# RNA binding motif protein, X-linked-like-1 (RBMXL1), Homo sapiens [Q96E39] (entries 1 to 233 of 467)

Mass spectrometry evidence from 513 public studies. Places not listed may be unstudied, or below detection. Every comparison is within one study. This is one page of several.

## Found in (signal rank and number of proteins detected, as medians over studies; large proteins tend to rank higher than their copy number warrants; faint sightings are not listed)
  SEM cells: #220 of 8100 (1 study)
  KCNR cells: #240 of 8700 (1 study)
  LN-18 cells: #120 of 2300 (1 study)
  MAST109 cells: #280 of 8700 (1 study)
  Mast97 cells: #310 of 8700 (1 study)
  endometrium: #230 of 4000 (1 study)
  MFM223 and MDA-MB-231 cells: #380 of 6900 (1 study)
  LGG275 astrocytoma cells: #390 of 5300 (1 study)
  placenta: #300 of 2500 (1 study)
  pancreatic β-like cell spheroids: #330 of 2400 (1 study)
  tonsil: #370 of 2200 (1 study)
  Hs 578T cells: #620 of 5600 (2 studies, 250 to 980)
  anus: #420 of 2600 (1 study)
  786-O cells: #340 of 1600 (1 study)
  granulosa cells: #640 of 5200 (2 studies, 210 to 1100)
  Caki-1 cells: #430 of 2200 (1 study)
  colorectal cancer organoids: #780 of 6400 (1 study)
  medulloblastoma: #950 of 7700 (2 studies, 420 to 1500)
  parietal cortex: #680 of 3700 (1 study)
  C-33 A cells: #410 of 1400 (1 study)
  SCC-25 cells: #660 of 3300 (1 study)
  SiHa cells: #450 of 1400 (1 study)
  HSC-6 cells: #700 of 3200 (1 study)
  SK-MEL-147 cells: #1100 of 8000 (1 study)
  medulla oblongata: #760 of 2900 (1 study)
  seminal vesicle: #610 of 1800 (1 study)
  urinary bladder: #570 of 1600 (1 study)
  ACH-3P cells: #740 of 2600 (1 study)
  ovary: #930 of 3600 (2 studies, 580 to 1300)
  DAOY cells: #1300 of 7000 (1 study)
  temporal lobe: #980 of 3800 (1 study)
  stratum corneum: #950 of 3500 (1 study)
  occipital cortex: #1000 of 3800 (1 study)
  CD4+ T cells: #1500 of 7700 (3 studies, 160 to 3300)
  medulloblastoma tumor: #1500 of 8300 (1 study)
  iPSC-derived cardioids: #1200 of 4600 (1 study)
  SeAx cells: #1000 of 3500 (1 study)
  kidney organoids: #1200 of 4200 (1 study)
  pancreas: #1400 of 6200 (3 studies, 1000 to 1600)
  A431 cells: #1600 of 8000 (2 studies, 940 to 2300)
  left ventricle myocardium: #980 of 2800 (1 study)
  OVCAR-3 cells: #1800 of 8700 (2 studies, 1400 to 2100)
  cardiac organoids: #1400 of 5000 (2 studies, 240 to 2500)
  cortical plate: #980 of 2600 (1 study)
  dermal interstitial fluid: #590 of 900 (1 study)
  Merkel cell carcinoma xenograft tumor (Homo sapiens with Mus musculus): #2100 of 11000 (1 study)
  melanoma: #1600 of 6100 (2 studies, 250 to 2900)
  OV231 cells: #1700 of 7200 (1 study)
  naive pluripotent stem cells: #1400 of 4300 (1 study)
  VL-17A cells: #1600 of 6100 (1 study)
  midbrain organoids: #1700 of 6300 (1 study)
  frontal cortex: #1600 of 5300 (2 studies, 980 to 2200)
  retina: #1400 of 4100 (2 studies, 700 to 2100)
  Calu-3 cells: #1900 of 7400 (2 studies, 1900 to 2000)
  pancreatic cancer cells: #1600 of 5100 (2 studies, 1300 to 1900)
  metastatic tumor: #1000 of 2100 (1 study)
  pancreatic cancer cell lines: #1400 of 3500 (1 study)
  cerebellum: #1400 of 3800 (2 studies, 490 to 2400)
  skin tumor: #1900 of 6500 (1 study)
  PSN1 cells: #2300 of 8900 (1 study)
  bone marrow plasma cells: #1900 of 5900 (1 study)
  K029A cells: #2000 of 6600 (1 study)
  prostate: #1700 of 4700 (2 studies, 320 to 3000)
  breast tumor: #1900 of 5700 (2 studies, 1000 to 2700)
  metastatic pancreatic ductal adenocarcinoma tumor: #2100 of 7000 (1 study)
  epidermis: #1300 of 2600 (1 study)
  melanoma tumor: #1300 of 2700 (1 study)
  HepaRG cells: #1200 of 2200 (1 study)
  ventricular zone: #1300 of 2600 (1 study)
  Calu-3 cells (Homo sapiens with Severe acute respiratory syndrome coronavirus 2): #2200 of 7400 (3 studies, 2000 to 3400)
  iPSC-derived astrocytes: #2000 of 6000 (2 studies, 1900 to 2200)
  trophectoderm-like cells: #2400 of 8600 (1 study)
  CHME3 cells: #1600 of 3800 (1 study)
  mammary xenograft tumor (Homo sapiens with Mus musculus): #2400 of 8100 (1 study)
  BLM cells: #2400 of 7700 (1 study)
  IMR-90 cells: #2300 of 7500 (1 study)
  NCI-H1975 cells: #2400 of 7900 (1 study)
  pancreatic tumor: #2500 of 8200 (2 studies, 1900 to 3000)
  NCI-H838 cells: #1500 of 3100 (1 study)
  NLF cells: #1600 of 3600 (1 study)
  heart: #1200 of 2000 (1 study)
  RMG-1 cells: #1400 of 2500 (1 study)
  ERα-CALUX cells: #1900 of 4700 (1 study)
  LP-1 cells: #2600 of 8100 (1 study)
  alveolar type 2 epithelial cells: #1400 of 2600 (1 study)
  ovarian tumor: #2400 of 7300 (3 studies, 2200 to 3000)
  LNCaP AI cells: #2300 of 6700 (1 study)
  PANC-1 cells: #2600 of 8200 (2 studies, 730 to 4500)
  ovarian carcinoma: #1900 of 4400 (1 study)
  MCF7-TR cells: #1600 of 3100 (1 study)
  kidney: #1800 of 3800 (2 studies, 570 to 3000)
  kidney tubular epithelial cells: #2800 of 9200 (1 study)
  iPSC-derived neurons: #2400 of 6600 (3 studies, 1800 to 3800)
  lung adenocarcinoma cells: #2500 of 7100 (2 studies, 2300 to 2800)
  NBL-S cells: #1900 of 3900 (1 study)
  entorhinal cortex: #2100 of 4800 (1 study)
  prostate cancer cells: #2800 of 8400 (2 studies, 2200 to 3400)
  MelJuSo cells: #2500 of 6700 (1 study)
  CD4+CCR6+ T cells: #2200 of 5000 (1 study)
  embryonic stem cells: #2600 of 7100 (6 studies, 220 to 4700)
  exocrine pancreas: #2400 of 5800 (2 studies, 2000 to 2800)
  esophagus: #2400 of 6000 (1 study)
  hepatocytes: #2100 of 4500 (3 studies, 1300 to 2800)
  PEO1 cells: #2500 of 6300 (1 study)
  giant cell tumor of bone cells: #2700 of 7000 (1 study)
  SH-SY5Y cells: #2800 of 7500 (13 studies, middle half 1900 to 3200)
  valve interstitial cells: #2800 of 7600 (1 study)
  SK-MEL-2 cells: #2600 of 6600 (1 study)
  MIA PaCa-2 cells: #2500 of 6100 (5 studies, 570 to 5400)
  TIG-3 cells: #2600 of 6700 (1 study)
  epidermis of skin equivalent: #2000 of 3700 (1 study)
  naive T cells: #2400 of 5400 (1 study)
  RD cells: #2900 of 7700 (2 studies, 2300 to 3500)
  chronic lymphocytic leukemia cells: #2000 of 3800 (3 studies, 1700 to 2200)
  GSC456 glioblastoma stem cells: #2700 of 7000 (1 study)
  head and neck squamous cell carcinoma tumor: #3100 of 9200 (1 study)
  Huh1 cells: #2500 of 5900 (2 studies, 1100 to 4000)
  N/TERT-1 keratinocytes: #2800 of 6900 (1 study)
  white matter: #2800 of 6900 (1 study)
  prostate tumor orthograft (Homo sapiens with Mus musculus): #1800 of 2700 (1 study)
  SF188 cells: #1800 of 2800 (1 study)
  thoracic aorta: #2800 of 6800 (1 study)
  articular chondrocytes: #2900 of 7200 (1 study)
  KM12 cells: #2600 of 5500 (2 studies, 2500 to 2600)
  MDA-MB-231-LM2 cells: #2600 of 5600 (1 study)
  oral squamous cell carcinoma: #2300 of 4600 (1 study)
  astrocytes (Homo sapiens with Human immunodeficiency virus 1 with Severe acute respiratory syndrome coronavirus 2): #2600 of 5600 (1 study)
  breast: #2800 of 6600 (2 studies, 2200 to 3400)
  craniopharyngioma: #2100 of 3600 (1 study)
  BT-20 cells: #3200 of 8100 (1 study)
  cerebral organoids: #2800 of 6500 (6 studies, 1300 to 4300)
  induced regulatory T cells: #2100 of 3500 (1 study)
  colon: #2700 of 5800 (2 studies)
  lung: #3000 of 7300 (4 studies, 330 to 3700)
  HEK293T cells: #3000 of 7300 (14 studies, middle half 2200 to 4400)
  RKO cells: #3000 of 7000 (5 studies, 2500 to 4400)
  OMM2.3 cells: #2000 of 3300 (1 study)
  nasal mucosa: #2300 of 4000 (1 study)
  hippocampal graft (Homo sapiens with Mus musculus): #3200 of 7600 (1 study)
  CA1 region of hippocampus: #2600 of 5300 (1 study)
  hippocampus: #2500 of 4700 (2 studies, 2300 to 2700)
  Caco-2 cells (Homo sapiens with Severe acute respiratory syndrome coronavirus 2): #3100 of 7400 (1 study)
  neurons: #2800 of 5800 (1 study)
  Flp-In 293 cells: #3200 of 7700 (1 study)
  proximal tubular epithelial cells: #2900 of 6400 (1 study)
  gastric cancer cell lines: #3200 of 7500 (1 study)
  MEG-01 cells: #3100 of 7300 (2 studies, 2000 to 4300)
  KYSE-270 cells: #3300 of 8300 (1 study)
  CD34+ hematopoietic stem/progenitor cells: #3100 of 7000 (1 study)
  astrocytes (Homo sapiens with Severe acute respiratory syndrome coronavirus 2): #2800 of 5600 (1 study)
  iPSC-derived dopaminergic neurons: #3500 of 8800 (1 study)
  RH36 cells: #2400 of 4300 (1 study)
  cartilage chondrocytes: #2100 of 3100 (1 study)
  kidney tubules: #2600 of 5000 (1 study)
  MDA-MB-415 cells: #2400 of 4000 (1 study)
  T-REx-293 cells: #3600 of 8900 (1 study)
  stem cell-derived islets: #2600 of 4700 (1 study)
  tumor: #3000 of 6200 (1 study)
  low-grade serous ovarian carcinoma cell lines: #2800 of 5500 (1 study)
  iPSC-derived retinal pigment epithelium: #3300 of 7600 (1 study)
  skin organoid epidermis: #3200 of 7100 (1 study)
  Purkinje cells: #2200 of 3400 (1 study)
  H460 cells: #3100 of 6500 (1 study)
  LPS141 cells: #3100 of 6600 (1 study)
  colon organoids: #3200 of 6800 (1 study)
  exocrine pancreas parenchyma: #2900 of 5900 (1 study)
  MDA-MB-231 cells: #2800 of 5200 (18 studies, middle half 1900 to 3200)
  Caco-2 cells: #3300 of 7400 (1 study)
  HAP1 cells: #3200 of 7100 (9 studies, middle half 3000 to 3500)
  iPSC-derived cardiomyocytes: #3100 of 6200 (3 studies, 3000 to 3600)
  K562 cells: #3200 of 7000 (14 studies, middle half 3100 to 4000)
  22Rv1 cells: #2300 of 3600 (2 studies, 1400 to 3300)
  HSMM-C3 cells: #2500 of 4100 (1 study)
  induced neurons: #3400 of 7600 (3 studies, 3400 to 4600)
  jejunal enterocytes: #3100 of 6200 (1 study)
  U2OS cells: #3200 of 6600 (11 studies, middle half 2600 to 4100)
  HT-1080 cells: #3500 of 8200 (3 studies, 2400 to 3700)
  pluripotent stem cells: #3000 of 5600 (1 study)
  PC-3 cells: #3300 of 7000 (2 studies, 2400 to 4200)
  THP-1 macrophages: #3000 of 5500 (3 studies, 2100 to 3800)
  SK-BR-3 cells: #3000 of 5700 (2 studies, 2500 to 3500)
  iPSC-derived cortical neurons: #3000 of 5500 (2 studies, 2900 to 3000)
  SW1990 cells: #3300 of 7000 (1 study)
  SK-N-SH cells: #2300 of 3300 (1 study)
  liver: #2900 of 5100 (9 studies, middle half 1600 to 3200)
  peripheral blood mononuclear cells: #3000 of 5500 (2 studies, 2000 to 4000)
  memory T cells: #3000 of 5500 (1 study)
  OCI-AML2 cells: #2700 of 4400 (1 study)
  interventricular septum: #3000 of 5400 (1 study)
  OCI-AML3 cells: #2700 of 4300 (1 study)
  U937 cells: #3300 of 6400 (1 study)
  HaCaT cells: #3100 of 5800 (2 studies, 700 to 5500)
  adrenal gland: #3300 of 6300 (3 studies, 800 to 5100)
  astrocytes: #3100 of 5600 (1 study)
  fibroblasts: #3600 of 7600 (1 study)
  rectal cancer: #2600 of 4000 (1 study)
  OPM-2 cells: #3700 of 8100 (1 study)
  HepG2 cells: #3700 of 7900 (10 studies, middle half 3100 to 4800)
  EBC-1 cells: #3500 of 7100 (1 study)
  neural progenitor cells: #3500 of 7300 (3 studies, 3200 to 4500)
  HEK293 cells: #3500 of 7100 (22 studies, middle half 3000 to 4200)
  osteoblasts: #3500 of 7100 (1 study)
  RCC4 cells: #3300 of 6300 (1 study)
  OV81.2 cells: #3500 of 7200 (1 study)
  Ishikawa cells: #3500 of 6800 (1 study)
  mobilized peripheral blood CD34+ cells: #3800 of 8300 (1 study)
  perirhinal cortex: #2900 of 4900 (1 study)
  T-ALL cells: #3700 of 7500 (1 study)
  SW480 and SW620 cells: #2600 of 3700 (1 study)
  BT-549 cells: #3600 of 7200 (2 studies, 3400 to 3800)
  glioblastoma cells: #3500 of 6800 (2 studies, 2800 to 4300)
  monocyte-derived macrophages: #3200 of 5700 (4 studies, 210 to 3600)
  limbal epithelial stem cells: #2700 of 4100 (1 study)
  osteosarcoma cells: #3600 of 7100 (1 study)
  liver spheroids: #3300 of 5900 (1 study)
  A375 cells: #3600 of 7100 (6 studies, 2900 to 5500)
  dermal fibroblasts: #3500 of 6400 (3 studies, 2400 to 3900)
  cerebral cortex: #3400 of 6100 (2 studies, 3100 to 3700)
  pancreatic neuroendocrine neoplasm: #3600 of 7000 (1 study)
  MD55A3 cells: #3800 of 7700 (1 study)
  U1 cells (Homo sapiens with Human immunodeficiency virus 1): #3500 of 6400 (1 study)
  A2780 cells: #3800 of 7600 (2 studies, 3100 to 4400)
  pancreatic islets: #3600 of 6900 (1 study)
  acute myeloid leukemia cells: #2900 of 4300 (1 study)
  iPSC-derived cardiac cells: #3600 of 6800 (1 study)
  induced pluripotent stem cells: #3800 of 7700 (10 studies, middle half 3100 to 4700)
  ARPE-19 cells: #3600 of 6600 (2 studies, 2200 to 4900)
  double-positive cells: #3300 of 5800 (1 study)
  H441 cells: #3200 of 5200 (2 studies, 1900 to 4400)
  SK-MEL-28 cells: #4600 of 11000 (1 study)
  cortical organoids: #3300 of 5500 (2 studies, 2400 to 4200)
  vertebra: #3400 of 5700 (1 study)
  MCF10A cells: #3800 of 7200 (5 studies, 2100 to 5000)